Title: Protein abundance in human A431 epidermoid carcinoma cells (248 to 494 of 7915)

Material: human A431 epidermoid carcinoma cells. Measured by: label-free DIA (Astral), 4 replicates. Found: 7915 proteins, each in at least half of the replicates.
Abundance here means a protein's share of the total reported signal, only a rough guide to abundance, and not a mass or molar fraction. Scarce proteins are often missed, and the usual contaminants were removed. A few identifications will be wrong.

248. RPS10, Small ribosomal subunit protein eS10 [0.079%]
249. MAPRE1, Microtubule-associated protein RP/EB family member 1 [0.078%]
250. PSMA2, Proteasome subunit alpha type-2 [0.077%]
251. RPL32, Large ribosomal subunit protein eL32 [0.077%]
252. PHB1, Prohibitin 1 [0.076%]
253. LMNB1, Lamin-B1 [0.076%]
254. XRCC6, X-ray repair cross-complementing protein 6 [0.076%]
255. RPS15, Small ribosomal subunit protein uS19 [0.075%]
256. H2BK1/H2BC26, Histone H2B type 2-K1 [0.075%]
257. ACTN4, Alpha-actinin-4 [0.074%]
258. AHNAK, Neuroblast differentiation-associated protein AHNAK [0.074%]
259. RPL9, Large ribosomal subunit protein uL6 [0.073%]
260. CACYBP, Calcyclin-binding protein [0.073%]
261. H2AX, Histone H2AX [0.072%]
262. BCAP31, B-cell receptor-associated protein 31 [0.072%]
263. OAT, Ornithine aminotransferase, mitochondrial [0.071%]
264. PSMB2, Proteasome subunit beta type-2 [0.071%]
265. PSMA1, Proteasome subunit alpha type-1 [0.071%]
266. MYH9, Myosin-9 [0.07%]
267. LANCL2, LanC-like protein 2 [0.07%]
268. G3BP1, Ras GTPase-activating protein-binding protein 1 [0.069%]
269. EIF3I, Eukaryotic translation initiation factor 3 subunit I [0.069%]
270. DLST, Dihydrolipoyllysine-residue succinyltransferase component of 2-oxoglutarate dehydrogenase complex, mitochondrial [0.069%]
271. NUDC, Nuclear migration protein nudC [0.069%]
272. AKR1B1, Aldo-keto reductase family 1 member B1 [0.069%]
273. BTF3, Transcription factor BTF3 [0.068%]
274. PSMB5, Proteasome subunit beta type-5 [0.068%]
275. CDC37, Hsp90 co-chaperone Cdc37 [0.068%]
276. DDX21, Nucleolar RNA helicase 2 [0.068%]
277. HNRNPC, Heterogeneous nuclear ribonucleoproteins C1/C2 [0.068%]
278. PPA1, Inorganic pyrophosphatase [0.068%]
279. LMNA, Prelamin-A/C [0.067%]
280. PDIA4, Protein disulfide-isomerase A4 [0.067%]
281. EFHD2, EF-hand domain-containing protein D2 [0.067%]
282. SEC61B, Protein transport protein Sec61 subunit beta [0.067%]
283. AHCYL1/AHCYL2, S-adenosylhomocysteine hydrolase-like protein 1 [0.067%]
284. CAP1, Adenylyl cyclase-associated protein 1 [0.067%]
285. PSME1, Proteasome activator complex subunit 1 [0.066%]
286. SNRPD2, Small nuclear ribonucleoprotein Sm D2 [0.066%]
287. SH3BGRL3, SH3 domain-binding glutamic acid-rich-like protein 3 [0.066%]
288. FKBP1A, Peptidyl-prolyl cis-trans isomerase FKBP1A [0.066%]
289. ARF4, ADP-ribosylation factor 4 [0.066%]
290. CAPZB, F-actin-capping protein subunit beta [0.066%]
291. PABPC1L/PABPC1/PABPC5, Polyadenylate-binding protein 1-like [0.066%]
292. PPP2R1A, Serine/threonine-protein phosphatase 2A 65 kDa regulatory subunit A alpha isoform [0.065%]
293. COX4I1, Cytochrome c oxidase subunit 4 isoform 1, mitochondrial [0.065%]
294. KARS1, Lysine--tRNA ligase [0.065%]
295. VDAC2, Non-selective voltage-gated ion channel VDAC2 [0.064%]
296. EIF4G1, Eukaryotic translation initiation factor 4 gamma 1 [0.064%]
297. FUS, RNA-binding protein FUS [0.064%]
298. PGD, 6-phosphogluconate dehydrogenase, decarboxylating [0.064%]
299. SEC61A1/SEC61A2, Protein transport protein Sec61 subunit alpha isoform 1 [0.064%]
300. SRSF1, Serine/arginine-rich splicing factor 1 [0.064%]
301. TPM4, Tropomyosin alpha-4 chain [0.063%]
302. MYL9/MYL12B/MYL12A, Myosin regulatory light polypeptide 9 [0.063%]
303. PTGES3, Prostaglandin E synthase 3 [0.063%]
304. TPM1, Tropomyosin alpha-1 chain [0.063%]
305. NARS1, Asparagine--tRNA ligase, cytoplasmic [0.063%]
306. TARS1, Threonine--tRNA ligase 1, cytoplasmic [0.063%]
307. CLIC1, Chloride intracellular channel protein 1 [0.063%]
308. SOD1, Superoxide dismutase [Cu-Zn] [0.063%]
309. HMGN1, Non-histone chromosomal protein HMG-14 [0.062%]
310. PFN2, Profilin-2 [0.062%]
311. SERPINH1, Serpin H1 [0.061%]
312. MARCKS, Myristoylated alanine-rich C-kinase substrate [0.061%]
313. PARP1, Poly [ADP-ribose] polymerase 1 [0.06%]
314. CAPZA1, F-actin-capping protein subunit alpha-1 [0.06%]
315. ILF3, Interleukin enhancer-binding factor 3 [0.06%]
316. ACLY, ATP-citrate synthase [0.06%]
317. SSB, Lupus La protein [0.06%]
318. PSME3, Proteasome activator complex subunit 3 [0.06%]
319. GSPT1/GSPT2, Eukaryotic peptide chain release factor GTP-binding subunit ERF3A [0.059%]
320. SRSF7, Serine/arginine-rich splicing factor 7 [0.059%]
321. ANP32A, Acidic leucine-rich nuclear phosphoprotein 32 family member A [0.059%]
322. RAB11B/RAB11A, Ras-related protein Rab-11B [0.058%]
323. DUT, Deoxyuridine 5'-triphosphate nucleotidohydrolase, mitochondrial [0.058%]
324. PCBP1, Poly(rC)-binding protein 1 [0.058%]
325. HNRNPAB, Heterogeneous nuclear ribonucleoprotein A/B [0.058%]
326. IMPDH2, Inosine-5'-monophosphate dehydrogenase 2 [0.058%]
327. PARK7, Parkinson disease protein 7 [0.058%]
328. SLC25A3, Solute carrier family 25 member 3 [0.057%]
329. CBX3, Chromobox protein homolog 3 [0.057%]
330. PSMA3, Proteasome subunit alpha type-3 [0.057%]
331. MCM4, DNA replication licensing factor MCM4 [0.057%]
332. MAT2A, S-adenosylmethionine synthase isoform type-2 [0.057%]
333. EIF3G, Eukaryotic translation initiation factor 3 subunit G [0.057%]
334. CLIC4, Chloride intracellular channel protein 4 [0.057%]
335. PCBP2, Poly(rC)-binding protein 2 [0.056%]
336. RPS24, Small ribosomal subunit protein eS24 [0.056%]
337. PSMB1, Proteasome subunit beta type-1 [0.056%]
338. EEF1B2, Elongation factor 1-beta [0.055%]
339. ILF2, Interleukin enhancer-binding factor 2 [0.055%]
340. PRKCSH, Glucosidase 2 subunit beta [0.055%]
341. VAPA, Vesicle-associated membrane protein-associated protein A [0.054%]
342. PPIAL4G/PPIAL4H/PPIAL4A/…, Peptidyl-prolyl cis-trans isomerase A-like 4G [0.054%]
343. SYNCRIP, Heterogeneous nuclear ribonucleoprotein Q [0.054%]
344. HINT1, Adenosine 5'-monophosphoramidase HINT1 [0.054%]
345. ST13P4/ST13P5/ST13, Putative protein FAM10A4 [0.053%]
346. RUVBL1, RuvB-like 1 [0.053%]
347. MYL6, Myosin light polypeptide 6 [0.053%]
348. RBBP7/RBBP4, Histone-binding protein RBBP7 [0.053%]
349. H3-3A, Histone H3.3 [0.053%, seen in 3 of 4]
350. SLC25A5, ADP/ATP translocase 2 [0.053%]
351. PSMA6, Proteasome subunit alpha type-6 [0.053%]
352. PSMB7, Proteasome subunit beta type-7 [0.052%]
353. TAF15, TATA-binding protein-associated factor 2N [0.052%]
354. PRPF19, Pre-mRNA-processing factor 19 [0.052%]
355. EIF2S1, Eukaryotic translation initiation factor 2 subunit 1 [0.052%]
356. RAB10, Ras-related protein Rab-10 [0.052%]
357. SNX3, Sorting nexin-3 [0.052%]
358. ELAVL1, ELAV-like protein 1 [0.052%]
359. IDH1, Isocitrate dehydrogenase [NADP] cytoplasmic [0.051%]
360. SLC3A2, Amino acid transporter heavy chain SLC3A2 [0.051%]
361. RPL37, Large ribosomal subunit protein eL37 [0.051%]
362. CS, Citrate synthase, mitochondrial [0.051%]
363. EIF2S2, Eukaryotic translation initiation factor 2 subunit 2 [0.051%]
364. LAMP2, Lysosome-associated membrane glycoprotein 2 [0.051%]
365. TRIM28, Transcription intermediary factor 1-beta [0.051%]
366. ANP32B, Acidic leucine-rich nuclear phosphoprotein 32 family member B [0.051%]
367. FDPS, Farnesyl pyrophosphate synthase [0.051%]
368. CKAP4, Cytoskeleton-associated protein 4 [0.051%]
369. STMN2, Stathmin-2 [0.051%, seen in 3 of 4]
370. HSPH1, Heat shock protein 105 kDa [0.05%]
371. XRCC5, X-ray repair cross-complementing protein 5 [0.05%]
372. UBE2N/UBE2NL, Ubiquitin-conjugating enzyme E2 N [0.05%]
373. DNPH1, 5-hydroxymethyl-dUMP N-hydrolase [0.05%]
374. SEC22B, Vesicle-trafficking protein SEC22b [0.05%]
375. PSMC2, 26S proteasome regulatory subunit 7 [0.05%]
376. H1-10, Histone H1.10 [0.05%]
377. SRSF3, Serine/arginine-rich splicing factor 3 [0.05%]
378. STMN1, Stathmin [0.05%]
379. SUMO1P1/SUMO1, Small ubiquitin-related modifier 5 [0.05%]
380. MAGEA4, Melanoma-associated antigen 4 [0.05%]
381. GMPS, GMP synthase [glutamine-hydrolyzing] [0.049%]
382. MACROH2A1, Core histone macro-H2A.1 [0.049%]
383. EIF3D, Eukaryotic translation initiation factor 3 subunit D [0.049%]
384. ATP1B3, Sodium/potassium-transporting ATPase subunit beta-3 [0.049%]
385. EIF4A3, Eukaryotic initiation factor 4A-III [0.049%]
386. SARS1, Serine--tRNA ligase, cytoplasmic [0.049%]
387. CORO1C, Coronin-1C [0.049%]
388. RAB1A, Ras-related protein Rab-1A [0.049%]
389. B2M, Beta-2-microglobulin [0.049%]
390. HNRNPA0, Heterogeneous nuclear ribonucleoprotein A0 [0.048%]
391. PLIN3, Perilipin-3 [0.048%]
392. RAD23B, UV excision repair protein RAD23 homolog B [0.048%]
393. EIF4H, Eukaryotic translation initiation factor 4H [0.048%]
394. STIP1, Stress-induced-phosphoprotein 1 [0.047%]
395. CAPRIN1, Caprin-1 [0.047%]
396. GCLC, Glutamate--cysteine ligase catalytic subunit [0.047%]
397. FKBP4, Peptidyl-prolyl cis-trans isomerase FKBP4 [0.047%]
398. POLD1, DNA polymerase delta catalytic subunit [0.047%]
399. STRAP, Serine-threonine kinase receptor-associated protein [0.047%]
400. VCL, Vinculin [0.047%]
401. KHDRBS1, KH domain-containing, RNA-binding, signal transduction-associated protein 1 [0.046%]
402. PSMD11, 26S proteasome non-ATPase regulatory subunit 11 [0.046%]
403. RCC2, Protein RCC2 [0.046%]
404. DARS1, Aspartate--tRNA ligase, cytoplasmic [0.046%]
405. TMED2, Transmembrane emp24 domain-containing protein 2 [0.046%]
406. TRA2B, Transformer-2 protein homolog beta [0.046%]
407. RPL27A, Large ribosomal subunit protein uL15 [0.046%]
408. RPL37A, Large ribosomal subunit protein eL43 [0.045%]
409. EIF3F, Eukaryotic translation initiation factor 3 subunit F [0.045%]
410. RPL38, Large ribosomal subunit protein eL38 [0.045%]
411. EIF6, Eukaryotic translation initiation factor 6 [0.045%]
412. GART, Trifunctional purine biosynthetic protein adenosine-3 [0.045%]
413. FBL, rRNA 2'-O-methyltransferase fibrillarin [0.045%]
414. PPP2CA/PPP2CB, Serine/threonine-protein phosphatase 2A catalytic subunit alpha isoform [0.045%]
415. HNRNPH3, Heterogeneous nuclear ribonucleoprotein H3 [0.044%]
416. SRP14, Signal recognition particle 14 kDa protein [0.044%]
417. CSDE1, Cold shock domain-containing protein E1 [0.044%]
418. PSMC4, 26S proteasome regulatory subunit 6B [0.044%]
419. GNAI3, Guanine nucleotide-binding protein G(i) subunit alpha-3 [0.044%]
420. PSME2, Proteasome activator complex subunit 2 [0.044%]
421. HNRNPDL, Heterogeneous nuclear ribonucleoprotein D-like [0.044%]
422. TXNDC5, Thioredoxin domain-containing protein 5 [0.044%]
423. RPL10, Large ribosomal subunit protein uL16 [0.043%]
424. S100A6, Protein S100-A6 [0.043%]
425. ITGB1, Integrin beta-1 [0.043%]
426. DSTN, Destrin [0.043%]
427. ATP1A2, Sodium/potassium-transporting ATPase subunit alpha-2 [0.043%, seen in 3 of 4]
428. AARS1, Alanine--tRNA ligase, cytoplasmic [0.042%]
429. BZW2, eIF5-mimic protein 1 [0.042%]
430. GANAB, Neutral alpha-glucosidase AB [0.042%]
431. FUBP1, Far upstream element-binding protein 1 [0.042%]
432. SORD, Sorbitol dehydrogenase [0.042%]
433. RNF20, E3 ubiquitin-protein ligase BRE1A [0.042%]
434. DDX3X/DDX3Y, ATP-dependent RNA helicase DDX3X [0.042%]
435. PSMC5, 26S proteasome regulatory subunit 8 [0.042%]
436. YBX1, Y-box-binding protein 1 [0.041%]
437. CCDC124, Coiled-coil domain-containing protein 124 [0.041%]
438. SNRPA, U1 small nuclear ribonucleoprotein A [0.041%]
439. LGALS1, Galectin-1 [0.041%]
440. HNRNPH1, Heterogeneous nuclear ribonucleoprotein H [0.041%]
441. HNRNPF, Heterogeneous nuclear ribonucleoprotein F [0.041%]
442. PSMD7, 26S proteasome non-ATPase regulatory subunit 7 [0.041%]
443. LMNB2, Lamin-B2 [0.041%]
444. ATP5F1C, ATP synthase F(1) complex subunit gamma, mitochondrial [0.041%]
445. UQCRC1, Cytochrome b-c1 complex subunit 1, mitochondrial [0.041%]
446. PSMB3, Proteasome subunit beta type-3 [0.041%]
447. PRMT3, Protein arginine N-methyltransferase 3 [0.04%]
448. HADHA, Trifunctional enzyme subunit alpha, mitochondrial [0.04%]
449. RUVBL2, RuvB-like 2 [0.04%]
450. PSMA7, Proteasome subunit alpha type-7 [0.04%]
451. HPRT1, Hypoxanthine-guanine phosphoribosyltransferase [0.04%]
452. EIF3B, Eukaryotic translation initiation factor 3 subunit B [0.04%]
453. LRPPRC, Leucine-rich PPR motif-containing protein, mitochondrial [0.04%]
454. HACD2, Very-long-chain (3R)-3-hydroxyacyl-CoA dehydratase 2 [0.04%]
455. ATP5PB, ATP synthase peripheral stalk subunit b, mitochondrial [0.04%]
456. EIF1AY/EIF1AX, Eukaryotic translation initiation factor 1A, Y-chromosomal [0.04%]
457. EIF2S3/EIF2S3B, Eukaryotic translation initiation factor 2 subunit 3 [0.04%]
458. CHMP1B, Charged multivesicular body protein 1b [0.04%]
459. OLA1, Obg-like ATPase 1 [0.04%]
460. MT-CO2, Cytochrome c oxidase subunit 2 [0.04%]
461. ABCF1, ATP-binding cassette sub-family F member 1 [0.04%]
462. NAP1L4, Nucleosome assembly protein 1-like 4 [0.039%]
463. SEPTIN2, Septin-2 [0.039%]
464. ACTR2, Actin-related protein 2 [0.039%]
465. PSAT1, Phosphoserine aminotransferase [0.039%]
466. MTHFD1, C-1-tetrahydrofolate synthase, cytoplasmic [0.039%]
467. CDV3, Protein CDV3 homolog [0.039%]
468. HSP90AB2P, Putative heat shock protein HSP 90-beta 2 [0.039%]
469. CAVIN1, Caveolae-associated protein 1 [0.039%]
470. CCNB1, G2/mitotic-specific cyclin-B1 [0.039%]
471. WDR1, WD repeat-containing protein 1 [0.039%]
472. EIF3E, Eukaryotic translation initiation factor 3 subunit E [0.039%]
473. HNRNPR, Heterogeneous nuclear ribonucleoprotein R [0.038%]
474. PSMA4, Proteasome subunit alpha type-4 [0.038%]
475. RNH1, Ribonuclease inhibitor [0.038%]
476. IPO5, Importin-5 [0.038%]
477. PLS3, Plastin-3 [0.038%]
478. PHLDA1, Pleckstrin homology-like domain family A member 1 [0.038%]
479. LTA4H, Leukotriene A-4 hydrolase [0.038%]
480. RSL1D1, Ribosomal L1 domain-containing protein 1 [0.038%]
481. ST13P5/ST13, Putative protein FAM10A5 [0.038%]
482. FEN1, Flap endonuclease 1 [0.038%]
483. TIMM50, Mitochondrial import inner membrane translocase subunit TIM50 [0.038%]
484. YARS1, Tyrosine--tRNA ligase, cytoplasmic [0.038%]
485. KPNA2, Importin subunit alpha-1 [0.037%]
486. ATP5F1D, ATP synthase F(1) complex subunit delta, mitochondrial [0.037%]
487. MRPL39, Large ribosomal subunit protein mL39 [0.037%]
488. TMED10, Transmembrane emp24 domain-containing protein 10 [0.037%]
489. EIF3C/EIF3CL, Eukaryotic translation initiation factor 3 subunit C [0.037%]
490. G6PD, Glucose-6-phosphate 1-dehydrogenase [0.037%]
491. DDT/DDTL, D-dopachrome decarboxylase [0.037%]
492. PSMC6, 26S proteasome regulatory subunit 10B [0.037%]
493. DHCR24, Delta(24)-sterol reductase [0.037%]
494. UBE2L3/UBE2L5, Ubiquitin-conjugating enzyme E2 L3 [0.037%]